Title: ALDH9A1 (Aldedh domain-containing protein), Cavia porcellus

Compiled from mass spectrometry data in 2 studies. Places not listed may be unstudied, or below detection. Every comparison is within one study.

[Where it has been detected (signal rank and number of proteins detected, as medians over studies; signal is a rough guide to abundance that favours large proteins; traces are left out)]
sclera [rank 210 of 6100 (1 study)]
retina [rank 280 of 6600 (1 study)]
choroid [rank 360 of 6700 (1 study)]
cochlea [rank 370 of 1300 (1 study)]